== Protein phosphatase 1H (PPM1H), Sus scrofa ==

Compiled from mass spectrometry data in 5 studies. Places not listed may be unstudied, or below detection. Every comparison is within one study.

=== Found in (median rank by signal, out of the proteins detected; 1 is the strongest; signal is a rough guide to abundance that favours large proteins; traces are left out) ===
  cerebral cortex — #1500 of 4600 (1 study)
  duodenum — #1800 of 3500 (1 study)
  stomach pylorus — #1700 of 3000 (1 study)
  endometrium — #2300 of 5100 (1 study)
  pituitary gland — #2800 of 6400 (1 study)
  caudate nucleus — #2900 of 5100 (1 study)
  pancreatic ductal organoids — #5700 of 8300 (1 study)